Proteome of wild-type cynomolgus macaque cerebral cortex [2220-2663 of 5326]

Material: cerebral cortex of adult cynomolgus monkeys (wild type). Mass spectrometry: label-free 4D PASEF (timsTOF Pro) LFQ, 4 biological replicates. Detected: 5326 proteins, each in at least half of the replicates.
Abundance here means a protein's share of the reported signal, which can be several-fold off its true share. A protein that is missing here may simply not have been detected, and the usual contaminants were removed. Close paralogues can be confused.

symbol	description	abundance (ppm)	found_in
ATG4B	Cysteine protease	33	4/4
EGM_17217	Dynactin subunit 6	33	4/4
APBA2	Amyloid beta precursor protein binding family A member 2	33	4/4
EGM_04153	Inositol polyphosphate 1-phosphatase	33	4/4
EGM_10918	Serpin domain-containing protein	33	4/4
EGM_09444	Large ribosomal subunit protein eL20	33	4/4
RMDN3	Regulator of microtubule dynamics 3	33	4/4
PPP6R3	Protein phosphatase 6 regulatory subunit 3	33	4/4
NCK2	Cytoplasmic protein	33	4/4
EIF3H	Eukaryotic translation initiation factor 3 subunit H	33	4/4
EGM_00474	Poly(ADP-ribose) glycohydrolase ARH3	33	4/4
EGM_19746	glutathione transferase	33	4/4
EGM_08902	ER-Golgi intermediate compartment 53 kDa protein	32	4/4
METAP2	Methionine aminopeptidase 2	32	4/4
WASHC5	WASH complex subunit 5	32	4/4
DIABLO	Direct IAP-binding protein with low pI	32	4/4
EGM_18622	MICOS complex subunit	32	4/4
UBE2K	E2 ubiquitin-conjugating enzyme	32	4/4
USP19	Ubiquitin specific peptidase 19	32	4/4
PTCD3	Small ribosomal subunit protein mS39	32	4/4
EGM_18478	inositol-polyphosphate 5-phosphatase	32	4/4
PYGL	Alpha-1,4 glucan phosphorylase	32	4/4
RPLP1	Ribosomal protein lateral stalk subunit P1	32	4/4
NOS1	Nitric oxide synthase	32	4/4
BCS1L	Mitochondrial chaperone BCS1	32	4/4
WIPF3	WAS/WASL interacting protein family member 3	32	4/4
EGM_18508	CD99 antigen	32	4/4
UBE3A	Ubiquitin-protein ligase E3A	32	4/4
EIF2A	Eukaryotic translation initiation factor 2A	32	4/4
TRIM23	Tripartite motif containing 23	32	4/4
CYFIP1	Cytoplasmic FMR1-interacting protein	32	4/4
A0A2K5UDH2	Glycolipid transfer protein	32	4/4
ENAH	ENAH actin regulator	32	4/4
ITGAV	Integrin subunit alpha V	32	4/4
EGM_09177	ELAV-like protein	32	4/4
EIF2C3	Protein argonaute-3	31	4/4
EGM_08400	Trans-activated by hepatitis C virus core protein 1	31	4/4
EGM_04182	MOB-like protein phocein	31	4/4
PDPK1	3-phosphoinositide-dependent protein kinase 1	31	4/4
EGM_19365	55 kDa erythrocyte membrane protein	31	4/4
ARMT1	Damage-control phosphatase ARMT1	31	4/4
STK38L	Serine/threonine kinase 38 like	31	4/4
MTCH1	Mitochondrial carrier 1	31	4/4
THTPA	Thiamine-triphosphatase	31	4/4
MTAP	S-methyl-5-thioadenosine phosphorylase	31	4/4
TRIM9	Tripartite motif-containing protein 5	31	4/4
EGM_06240	Zw10 kinetochore protein	31	4/4
ATP5PB	ATP synthase subunit b	31	4/4
EGM_11102	non-specific serine/threonine protein kinase	31	4/4
CPNE7	Copine 7	31	4/4
UBE4A	Ubiquitin conjugation factor E4	31	4/4
I7GNX2	diphosphoinositol-polyphosphate diphosphatase	31	4/4
ATAT1	Alpha-tubulin N-acetyltransferase 1	31	4/4
ASPSCR1	ASPSCR1 tether for SLC2A4, UBX domain containing	31	4/4
PLPPR4	Phospholipid phosphatase related 4	31	4/4
EGM_00407	Enoyl reductase (ER) domain-containing protein	31	4/4
EGM_15707	Regulator of G-protein signaling 14	31	4/4
ACSS2	propionate--CoA ligase	31	4/4
CALCOCO1	Calcium binding and coiled-coil domain 1	31	4/4
EGM_07153	Semaphorin-4D	31	4/4
NRXN2	Neurexin 2	31	4/4
SLC9A6	Sodium/hydrogen exchanger	31	4/4
EGM_18114	KIF-binding protein	31	4/4
ZC2HC1A	Zinc finger C2HC-type containing 1A	31	4/4
CHMP5	Charged multivesicular body protein 5	31	4/4
TIAM2	TIAM Rac1 associated GEF 2	31	4/4
EGM_16751	Alpha-actinin-1	31	4/4
WIPI2	WD repeat domain, phosphoinositide interacting 2	31	4/4
ITCH	E3 ubiquitin-protein ligase	31	4/4
ARHGEF12	Rho guanine nucleotide exchange factor 12	31	4/4
RAB22A	RAB22A, member RAS oncogene family	31	4/4
RFTN1	Raftlin, lipid raft linker 1	31	4/4
RRAGC	Ras-related GTP-binding protein	31	4/4
SNTB1	Syntrophin beta 1	31	4/4
GSS	Glutathione synthetase	31	4/4
ITGB8	Integrin beta	31	4/4
PPM1G	Protein phosphatase 1G	31	4/4
EGM_19885	DnaJ-like protein subfamily C member 29	31	4/4
PSME1	Proteasome activator complex subunit 1	31	4/4
ADSS1	Adenylosuccinate synthetase isozyme 1	31	4/4
EGM_04202	Protein FAM126B	31	4/4
TPM2	Tropomyosin 2	31	4/4
A0A2K5WIR6	Sulfotransferase	31	4/4
CCNY	Cyclin Y	31	4/4
ARMC6	Armadillo repeat containing 6	30	4/4
EGM_02853	Uncharacterized protein	30	4/4
EGM_12550	NudC domain-containing protein 3	30	4/4
PTPRT	protein-tyrosine-phosphatase	30	4/4
ATCAY	Caytaxin	30	3/4
SIK3	non-specific serine/threonine protein kinase	30	4/4
FXR1	FMR1 autosomal homolog 1	30	4/4
EGM_03662	ADP-ribosylation factor-like protein 1	30	4/4
TBCE	Tubulin-specific chaperone E	30	4/4
MMS19	MMS19 nucleotide excision repair protein	30	4/4
CLPB	Caseinolytic mitochondrial matrix peptidase chaperone subunit B	30	4/4
DIS3L2	DIS3-like exonuclease 2	30	4/4
GID8	GID complex subunit 8 homolog	30	4/4
EGM_01291	Ubiquitin-fold modifier-conjugating enzyme 1	30	4/4
EGM_18715	NADH dehydrogenase [ubiquinone] 1 beta subcomplex subunit 11, mitochondrial	30	4/4
EGM_16184	Meiotic recombination REC14 protein-like protein	30	4/4
ITSN2	Intersectin 2	30	4/4
DMXL1	Dmx like 1	30	4/4
ITPA	Inosine triphosphate pyrophosphatase	30	4/4
SRP68	Signal recognition particle subunit SRP68	30	4/4
GOLGA3	Golgin A3	30	4/4
SHC3	SHC adaptor protein 3	30	4/4
PEX14	Peroxisomal membrane protein PEX14	30	4/4
EIF2B1	Translation initiation factor eIF2B subunit alpha	30	4/4
EGM_05743	T-complex protein 11-like protein 1	30	4/4
CAMSAP1	Calmodulin regulated spectrin associated protein 1	30	4/4
EGM_20608	Translation initiation factor eIF-2B subunit beta	30	4/4
PPP2R2D	Serine/threonine-protein phosphatase 2A 55 kDa regulatory subunit B	30	4/4
IMPDH	Inosine-5-monophosphate dehydrogenase	30	4/4
UFD1	Ubiquitin recognition factor in ER associated degradation 1	30	4/4
CRBN	Protein cereblon	30	4/4
CYLD	Ubiquitin carboxyl-terminal hydrolase CYLD	30	4/4
FDXR	NADPH:adrenodoxin oxidoreductase, mitochondrial	30	4/4
CARNS1	Carnosine synthase 1	30	4/4
EGM_03649	UHRF1-binding protein 1-like protein	30	4/4
EGM_04183	Raftlin-2	30	4/4
EGM_06696	Tripartite motif-containing protein 5	30	4/4
SLC30A3	Solute carrier family 30 member 3	30	4/4
PLCL2	Phosphoinositide phospholipase C	29	4/4
EGM_10339	Ubiquitin-like-conjugating enzyme ATG3	29	4/4
EGM_20570	EGF-like calcium-binding domain-containing protein	29	4/4
DAAM1	Dishevelled associated activator of morphogenesis 1	29	4/4
MTMR9	Myotubularin related protein 9	29	4/4
EGM_04715	Protein FAM98A	29	4/4
UFL1	E3 UFM1-protein ligase 1	29	4/4
TUBG2	Tubulin gamma chain	29	4/4
LZIC	Leucine zipper and CTNNBIP1 domain containing	29	4/4
EGM_15429	Receptor expression-enhancing protein	29	4/4
GRIN2A	Glutamate receptor	29	4/4
SH3GLB1	Endophilin-B1	29	4/4
COA1	Cytochrome c oxidase assembly factor 1	29	4/4
EGM_13968	RalBP1-associated Eps domain-containing protein 1	29	4/4
EGM_01905	Oxysterol-binding protein	29	4/4
PLEKHB1	Pleckstrin homology domain containing B1	29	4/4
GFPT1	glutamine--fructose-6-phosphate transaminase (isomerizing)	29	4/4
G7PVB0	Macaca fascicularis brain cDNA clone: QtrA-17604, similar to human CDC42 effector protein (Rho GTPase binding) 4(CDC42EP4), mRNA, RefSeq: NM_012121.3	29	4/4
ITGB2	Integrin beta	29	4/4
EGM_03483	Cleavage and polyadenylation specificity factor subunit 6	29	4/4
TRPV2	Transient receptor potential cation channel subfamily V member 2	29	4/4
ANK1	Ankyrin 1	29	4/4
SRP72	Signal recognition particle subunit SRP72	29	4/4
EGM_03550	Transmembrane protein 43	29	4/4
EGM_03622	Virus-encoded semaphorin protein receptor	29	4/4
A0A2K5X4A7	Metadherin	29	4/4
EGM_20285	CSD domain-containing protein	29	4/4
EGM_12378	Actin-related protein 2/3 complex subunit	29	4/4
EGM_05699	Tetraspanin	29	4/4
EGM_09492	Putative cation-transporting ATPase 13A1	29	4/4
PTGR3	Prostaglandin reductase 3	29	4/4
EGM_03549	Mitochondrial intermembrane space import and assembly protein 40	29	4/4
COASY	Coenzyme A synthase	29	4/4
PRKAR1B	Protein kinase cAMP-dependent type I regulatory subunit beta	29	4/4
EGM_10838	eIF-2B GDP-GTP exchange factor subunit epsilon	29	4/4
KIF21B	Kinesin family member 21B	28	4/4
KATNAL1	Multifunctional fusion protein	28	4/4
ND3	NADH-ubiquinone oxidoreductase chain 3	28	4/4
SEC14L2	SEC14 like lipid binding 2	28	4/4
EGM_08321	Lambda-crystallin-like protein	28	4/4
EGM_06624	Rab-GAP TBC domain-containing protein	28	4/4
PRKAA1	Acetyl-CoA carboxylase kinase	28	4/4
CDIP1	Cell death inducing p53 target 1	28	4/4
EGM_16226	Hepatoma-derived growth factor-related protein 3	28	4/4
MRPS27	Mitochondrial ribosomal protein S27	28	4/4
SUMO2	Small ubiquitin-related modifier 2	28	4/4
EIF3G	Eukaryotic translation initiation factor 3 subunit G	28	4/4
DNAJC7	DnaJ heat shock protein family (Hsp40) member C7	28	4/4
EGM_18651	Cytochrome c oxidase subunit 7A-related protein, mitochondrial	28	4/4
MAP2K6	mitogen-activated protein kinase kinase	28	4/4
GPC1	Glypican 1	28	4/4
EGM_11670	Renal carcinoma antigen NY-REN-31	28	4/4
MYCBP2	RCR-type E3 ubiquitin transferase	28	4/4
BAG3	BAG cochaperone 3	28	4/4
ARPC5	Actin-related protein 2/3 complex subunit 5	28	4/4
EGM_06621	Phytanoyl-CoA dioxygenase domain containing 1	28	4/4
SRC	Tyrosine-protein kinase	28	4/4
NUDT9	ADP-ribose pyrophosphatase, mitochondrial	28	4/4
EGM_10597	Signal peptidase complex subunit 1	28	4/4
A0A2K5WU58	Macaca fascicularis brain cDNA clone: QtrA-12942, similar to human eukaryotic translation initiation factor 4E (EIF4E), mRNA, RefSeq: NM_001968.1	28	4/4
CNOT1	CCR4-NOT transcription complex subunit 1	28	4/4
ATL2	Atlastin-2	28	4/4
EIF3K	Eukaryotic translation initiation factor 3 subunit K	28	4/4
GUCY1A1	guanylate cyclase	28	4/4
MINDY4	Ubiquitin carboxyl-terminal hydrolase MINDY	28	4/4
A0A2K5VX69	Protein tyrosine phosphatase receptor type N2	28	4/4
CCDC47	PAT complex subunit CCDC47	28	4/4
SAMHD1	Deoxynucleoside triphosphate triphosphohydrolase SAMHD1	28	4/4
PCDH9	Protocadherin 9	28	4/4
PPP1R12B	Protein phosphatase 1 regulatory subunit	27	4/4
EGM_09150	ATP-dependent Clp protease proteolytic subunit	27	4/4
EGM_20783	Pyridoxal-dependent decarboxylase domain-containing protein 1	27	4/4
EGM_04274	EF-hand domain-containing protein	27	4/4
RPL13A	Large ribosomal subunit protein uL13	27	4/4
NT5C2	5-nucleotidase, cytosolic II	27	4/4
TOP2B	DNA topoisomerase 2	27	4/4
A0A2K5VE49	RAB, member RAS oncogene family like 6	27	4/4
EGM_03482	Carboxypeptidase M	27	4/4
SDCBP	Testis cDNA clone: QtsA-11352, similar to human syndecan binding protein (syntenin) (SDCBP)	27	4/4
ADGRB2	Adhesion G protein-coupled receptor B2	27	4/4
MTURN	Maturin	27	4/4
EGM_08163	ADP-ribosylation factor-binding protein GGA3	27	4/4
DMAC1	Distal membrane arm assembly component 1	27	4/4
GSTA4	glutathione transferase	27	4/4
YTHDF3	YTH domain-containing family protein	27	4/4
EGM_09745	PID domain-containing protein	27	4/4
RPTOR	Regulatory associated protein of MTOR complex 1	27	4/4
ABHD12	Lysophosphatidylserine lipase ABHD12	27	4/4
SLC6A7	Transporter	27	4/4
PTK2	non-specific protein-tyrosine kinase	27	4/4
A0A7N9IEN1	Tr-type G domain-containing protein	27	4/4
AP3S1	AP complex subunit sigma	27	4/4
LZTFL1	Leucine zipper transcription factor-like protein 1	27	4/4
SDF2	Stromal cell-derived factor 2	27	4/4
EGM_08275	Mitochondrial dicarboxylate carrier	27	4/4
EGM_09055	Distinct subgroup of the Ras family member 1	27	4/4
A0A8J8YR96	Nudix hydrolase domain-containing protein	27	4/4
APEH	Acylamino-acid-releasing enzyme	27	4/4
DMAC2L	Distal membrane arm assembly component 2 like	27	4/4
CPEB4	Cytoplasmic polyadenylation element binding protein 4	27	4/4
ATP6AP2	Renin receptor	27	4/4
EGM_10905	Translocation protein SEC62	27	4/4
VPS18	Vacuolar protein sorting-associated protein 18 homolog	27	4/4
EGM_12496	Coiled-coil-helix-coiled-coil-helix domain-containing protein 2	27	4/4
EGM_14635	glucuronosyltransferase	27	4/4
EGM_12027	Protein FAM158B	27	4/4
EGM_02774	Sulfotransferase	27	4/4
PACSIN3	Protein kinase C and casein kinase substrate in neurons 3	27	4/4
SNRPD2	Small nuclear ribonucleoprotein Sm D2	27	4/4
EGM_02358	Putative hydrolase RBBP9	27	4/4
EGM_11465	Calcium-regulated heat-stable protein of 24 kDa	27	4/4
EGM_15968	Ubiquitin carboxyl-terminal hydrolase 8	27	4/4
NRIP2	Nuclear receptor interacting protein 2	27	4/4
STMN2	Stathmin	26	4/4
I7G7A9	Macaca fascicularis brain cDNA clone: QflA-22358, similar to human catenin (cadherin-associated protein), alpha 1, 102kDa(CTNNA1), mRNA, RefSeq: NM_001903.1	26	4/4
EGM_18233	Delta-1-pyrroline-5-carboxylate synthase	26	4/4
PITPNM1	Phosphatidylinositol transfer protein membrane associated 1	26	4/4
PSMD14	26S proteasome non-ATPase regulatory subunit 14	26	4/4
DHX30	RNA helicase	26	4/4
ND5	NADH-ubiquinone oxidoreductase chain 5	26	4/4
ANXA3	Annexin	26	4/4
Q4R3L3	Testis cDNA clone: QtsA-16071, similar to human heterogeneous nuclear ribonucleoprotein L (HNRPL)	26	4/4
HNRNPLL	Heterogeneous nuclear ribonucleoprotein L like	26	4/4
UQCC2	Ubiquinol-cytochrome-c reductase complex assembly factor 2	26	4/4
PGRMC2	Progesterone receptor membrane component 2	26	4/4
BZW1	Basic leucine zipper and W2 domains 1	26	4/4
TOMM40L	Translocase of outer mitochondrial membrane 40 like	26	4/4
RPL9	Large ribosomal subunit protein uL6	26	4/4
FAM171B	Family with sequence similarity 171 member B	26	4/4
RPL35A	Large ribosomal subunit protein eL33	26	4/4
PGP	Phosphoglycolate phosphatase	26	4/4
ARHGAP32	Rho GTPase activating protein 32	26	4/4
COPS8	COP9 signalosome complex subunit 8	26	4/4
HNRNPF	Heterogeneous nuclear ribonucleoprotein F	26	4/4
TIAL1	TIA1 cytotoxic granule associated RNA binding protein like 1	26	4/4
EGM_09845	Ig-like domain-containing protein	26	4/4
SUB1	Activated RNA polymerase II transcriptional coactivator p15	26	4/4
SEH1L	SEH1 like nucleoporin	25	4/4
FTO	Alpha-ketoglutarate-dependent dioxygenase FTO	25	4/4
SPCS2	Signal peptidase complex subunit 2	25	4/4
WASHC4	WASH complex subunit 4	25	4/4
ECHDC1	Ethylmalonyl-CoA decarboxylase 1	25	4/4
EGM_09361	Chaperone DnaJ C-terminal domain-containing protein	25	4/4
RAB24	RAB24, member RAS oncogene family	25	4/4
SF3B3	Splicing factor 3b subunit 3	25	4/4
EGM_13230	Uncharacterized protein	25	4/4
GAK	Cyclin G associated kinase	25	4/4
EGM_09071	BOS complex subunit NCLN	25	4/4
SNRPN	Small nuclear ribonucleoprotein-associated protein N	25	4/4
G7P953	Secretory carrier-associated membrane protein	25	4/4
G7PAN0	Neuroendocrine protein 7B2	25	4/4
VWA5A	von Willebrand factor A domain containing 5A	25	4/4
DCTN3	Dynactin complex subunit 22 kDa subunit	25	4/4
PHKB	Phosphorylase b kinase regulatory subunit	25	4/4
EGM_20723	DDHD domain-containing protein	25	4/4
UBA5	Ubiquitin-like modifier-activating enzyme 5	25	4/4
RAB8A	Ras-related protein Rab-8A	25	4/4
Q4R4V6	NADH dehydrogenase [ubiquinone] 1 alpha subcomplex assembly factor 4	25	4/4
CELF1	CUGBP Elav-like family member 1	25	4/4
U2AF2	Splicing factor U2AF subunit	25	4/4
RPL14	Large ribosomal subunit protein eL14	25	4/4
EGM_19372	Prefoldin subunit 3	25	4/4
GFER	Sulfhydryl oxidase	25	4/4
PPP1R14A	Protein phosphatase 1 regulatory subunit 14	25	4/4
WBP2	WW domain binding protein 2	25	4/4
RAB4A	Ras-related protein Rab-4	25	4/4
TBC1D24	TBC1 domain family member 24	25	4/4
EGM_00762	Geranylgeranyl transferase type-2 subunit beta	25	4/4
MTFR1L	Mitochondrial fission regulator	25	4/4
HSPBP1	Hsp70-binding protein 1	25	4/4
EGM_15010	Phosphatidylinositol-specific phospholipase C X domain-containing protein	25	4/4
EGM_10581	VWFA domain-containing protein	25	4/4
C1QC	Complement C1q C chain	25	4/4
EGM_00573	protein-tyrosine-phosphatase	25	4/4
ADCY2	Adenylate cyclase type 2	25	4/4
NAA15	N-alpha-acetyltransferase 15, NatA auxiliary subunit	25	4/4
AP2A1	AP-2 complex subunit alpha	25	4/4
SDHC	Succinate dehydrogenase cytochrome b560 subunit, mitochondrial	25	4/4
EGM_09900	Striatin N-terminal domain-containing protein	25	4/4
JAM2	Junctional adhesion molecule 2	25	4/4
EGM_16943	protein-histidine N-methyltransferase	25	4/4
LCMT1	Leucine carboxyl methyltransferase 1	25	4/4
EGM_06329	Sortilin-related receptor	25	4/4
CAD	CAD protein	25	4/4
EGM_04331	Protein FAM134A	25	4/4
EGM_19287	Phosphatidylinositol-3,5-bisphosphate 3-phosphatase	25	4/4
NUP205	Nucleoporin 205	25	4/4
TNPO1	Transportin 1	25	4/4
GABRG2	Gamma-aminobutyric acid receptor subunit gamma-2	25	4/4
PDP1	Pyruvate dehydrogenase phosphatase catalytic subunit 1	25	4/4
BLTP1	Bridge-like lipid transfer protein family member 1	25	4/4
DDX43	RNA helicase	25	4/4
EGM_15292	Tripartite motif-containing protein 5	25	4/4
EGM_08435	VWFA domain-containing protein	24	4/4
A0A2K5VXF1	Protein-tyrosine phosphatase receptor IA-2 ectodomain domain-containing protein	24	4/4
RILPL1	Rab interacting lysosomal protein like 1	24	4/4
USP15	Ubiquitin carboxyl-terminal hydrolase	24	4/4
PGAP1	GPI inositol-deacylase	24	4/4
DAZAP1	DAZ associated protein 1	24	4/4
EGM_02471	Synaptosomal-associated protein 29	24	4/4
STAM2	Signal transducing adaptor molecule 2	24	4/4
RAD23A	UV excision repair protein RAD23	24	4/4
CSNK1G3	non-specific serine/threonine protein kinase	24	4/4
CPT1C	carnitine O-palmitoyltransferase	24	4/4
UNK	Unk zinc finger	24	4/4
I7GBN2	Macaca fascicularis brain cDNA clone: QflA-17121, similar to human S-adenosylhomocysteine hydrolase-like 1 (AHCYL1), mRNA, RefSeq: NM_006621.3	24	4/4
PANX	Pannexin	24	4/4
KLHL22	Kelch-like protein 22	24	4/4
EGM_16380	FACT complex subunit	24	4/4
SAE1	Macaca fascicularis brain cDNA clone: QbsB-10793, similar to human SUMO-1 activating enzyme subunit 1 (SAE1), mRNA, RefSeq: NM_005500.1	24	4/4
CES1	Carboxylic ester hydrolase	24	4/4
EGM_06859	Non-lysosomal glucosylceramidase	24	4/4
EIF2B3	Translation initiation factor eIF2B subunit gamma	24	4/4
EGM_10632	Mesencephalic astrocyte derived neurotrophic factor	24	4/4
A0A7N9CN83	Tetratricopeptide repeat domain 9B	24	4/4
CTNNA3	Catenin alpha 3	24	4/4
EHD2	EH domain containing 2	24	4/4
EGM_11430	Tumorous imaginal discs protein Tid56-like protein	24	4/4
TAGLN2	Transgelin	24	4/4
EGM_11829	Uncharacterized protein	24	4/4
A0A8J8YRH3	F-actin monooxygenase	24	4/4
EGM_01413	Serine/threonine-protein phosphatase 2A 56 kDa regulatory subunit	24	4/4
TTC9C	Tetratricopeptide repeat protein 9C	24	4/4
EGM_12949	Adenosylhomocysteinase	24	4/4
EXOC6	Exocyst complex component	24	4/4
SPECC1	Sperm antigen with calponin homology and coiled-coil domains 1	24	4/4
WDR26	WD repeat domain 26	24	4/4
EGM_06751	Brain protein CG-6	24	4/4
NT5C1B	5-nucleotidase, cytosolic IB	24	4/4
CACNA2D2	Calcium voltage-gated channel auxiliary subunit alpha2delta 2	24	4/4
DMWD	DM1 locus, WD repeat containing	24	4/4
PSMF1	Proteasome inhibitor PI31 subunit	24	4/4
PCYT1A	choline-phosphate cytidylyltransferase	24	4/4
EGM_05413	Acidic fibroblast growth factor intracellular-binding protein	24	4/4
EGM_01395	60S ribosomal protein L36	24	4/4
THNSL1	Threonine synthase-like 1	24	4/4
EGM_11525	VPS35 endosomal protein-sorting factor-like	24	4/4
G7PA06	Macaca fascicularis brain cDNA clone: QtrA-18108, similar to human high-mobility group box 2 (HMGB2), mRNA, RefSeq: NM_002129.2	24	4/4
CCDC90B	Coiled-coil domain containing 90B	24	4/4
EGM_18529	Pseudouridine-5-phosphatase	24	4/4
A0A7N9D2A4	Uncharacterized protein	24	4/4
VPS4B	vesicle-fusing ATPase	24	4/4
ELP2	Elongator complex protein 2	24	4/4
EGM_08619	Collagen alpha-1(IV) chain	24	4/4
EGM_07949	Cytochrome c oxidase assembly factor 3	24	4/4
SLC25A27	Solute carrier family 25 member 27	24	4/4
HDDC2	5-deoxynucleotidase HDDC2	24	4/4
EGM_20734	EF-hand domain-containing protein	23	4/4
A0A2K5WFV6	Testis cDNA clone: QtsA-11507, similar to human superkiller viralicidic activity 2-like (S. cerevisiae)(SKIV2L)	23	4/4
GRM7	Glutamate metabotropic receptor 7	23	4/4
ERI3	ERI1 exoribonuclease family member 3	23	4/4
BUB3	BUB3 mitotic checkpoint protein	23	4/4
EGM_01567	Sushi domain-containing protein	23	4/4
G7P065	Splicing factor U2AF 35 kDa subunit	23	4/4
PPP2R5B	Serine/threonine-protein phosphatase 2A 56 kDa regulatory subunit	23	4/4
RER1	Protein RER1	23	4/4
BCAT2	Branched-chain-amino-acid aminotransferase	23	4/4
EGM_09327	non-specific serine/threonine protein kinase	23	4/4
SH2D5	SH2 domain containing 5	23	4/4
CHCHD6	Coiled-coil-helix-coiled-coil-helix domain containing 6	23	4/4
CHN1	Chimaerin	23	4/4
EGM_13490	Prefoldin subunit 6	23	4/4
PYCR3	Pyrroline-5-carboxylate reductase 3	23	4/4
UBE2Q1	Ubiquitin conjugating enzyme E2 Q1	23	4/4
OCIAD1	OCIA domain containing 1	23	4/4
EGM_03721	RRM domain-containing protein	23	4/4
BCAT1	Branched-chain-amino-acid aminotransferase	23	4/4
EGM_09440	Microtubule-associated protein 1S	23	4/4
EGM_06755	Elongator complex protein 1	23	4/4
USP11	ubiquitinyl hydrolase 1	23	4/4
UBE3B	HECT-type E3 ubiquitin transferase	23	4/4
A0A8J8YAW8	Methyltransferase-like protein 21A	23	4/4
EGM_03390	SPRY domain-containing protein 4	23	4/4
A0A2K5W178	40S ribosomal protein S7	23	4/4
COQ6	Ubiquinone biosynthesis monooxygenase COQ6, mitochondrial	23	4/4
EGM_01904	Adhesion-regulating molecule 1	23	4/4
IBA57	Iron-sulfur cluster assembly factor IBA57	23	4/4
A0A2K5VU78	Macaca fascicularis brain cDNA clone: QorA-11309, similar to human splicing factor, arginine/serine-rich 2 (SFRS2), mRNA, RefSeq: NM_003016.1	23	4/4
AIP	peptidylprolyl isomerase	23	4/4
EXOC6B	Exocyst complex component	23	4/4
TBK1	TANK binding kinase 1	23	4/4
SLC25A46	Solute carrier family 25 member 46	23	4/4
CAND2	Cullin associated and neddylation dissociated 2 (putative)	23	4/4
EGM_05358	NADH dehydrogenase [ubiquinone] flavoprotein 1, mitochondrial	23	3/4
SLC25A13	Electrogenic aspartate/glutamate antiporter SLC25A13, mitochondrial	23	4/4
FAM114A2	Family with sequence similarity 114 member A2	23	4/4
EIF4A3	Eukaryotic initiation factor 4A-III	23	4/4
COL1A1	Collagen type I alpha 1 chain	23	4/4
HDHD3	Haloacid dehalogenase-like hydrolase domain-containing protein 3	23	4/4
EDIL3	EGF like repeats and discoidin domains 3	23	4/4
GMDS	GDP-mannose 4,6-dehydratase	23	4/4
CC2D1A	Coiled-coil and C2 domain containing 1A	23	4/4
HHATL	Hedgehog acyltransferase like	23	4/4
EGM_11047	Cytosolic fatty-acid binding proteins domain-containing protein	22	4/4
PCNP	PEST proteolytic signal-containing nuclear protein	22	4/4
CLUH	Clustered mitochondria protein homolog	22	4/4
EGM_05430	SCY1-like protein 1	22	4/4
MAGI3	Membrane associated guanylate kinase, WW and PDZ domain containing 3	22	4/4
VPS28	Vacuolar protein sorting-associated protein 28 homolog	22	4/4
G7PIN1	Macaca fascicularis brain cDNA clone: QmoA-10787, similar to human H1 histone family, member X (H1FX), mRNA, RefSeq: NM_006026.2	22	4/4
ATP2C1	Calcium-transporting ATPase	22	4/4
PLEKHA6	Pleckstrin homology domain containing A6	22	4/4
KPNA6	Importin subunit alpha	22	4/4
EGM_07512	A-kinase anchor protein 10, mitochondrial	22	4/4
SEC13	SEC13 homolog, nuclear pore and COPII coat complex component	22	4/4
COPZ1	Coatomer subunit zeta	22	4/4
TRAPPC8	Trafficking protein particle complex subunit 8	22	4/4
CSNK2B	Casein kinase II subunit beta	22	4/4
BSN	Bassoon presynaptic cytomatrix protein	22	4/4
RAB15	RAB15, member RAS oncogene family	22	4/4
RASA1	RAS p21 protein activator 1	22	4/4
RPS6KA1	non-specific serine/threonine protein kinase	22	4/4
OSTF1	Osteoclast stimulating factor 1	22	4/4
SHMT2	Serine hydroxymethyltransferase	22	4/4
TARS3	threonine--tRNA ligase	22	4/4
EGM_17016	Phosphofurin acidic cluster sorting protein 2	22	4/4
AGPAT4	1-acyl-sn-glycerol-3-phosphate acyltransferase delta	22	4/4
PTN	Pleiotrophin	22	4/4
TRAPPC9	Trafficking protein particle complex subunit 9	22	4/4
I7GMG6	Macaca fascicularis brain cDNA clone: QflA-22047, similar to human centaurin, gamma 2 (CENTG2), mRNA, RefSeq: NM_014914.2	22	4/4
FAM81A	Family with sequence similarity 81 member A	22	4/4
EGM_00541	C2 domain-containing protein	22	4/4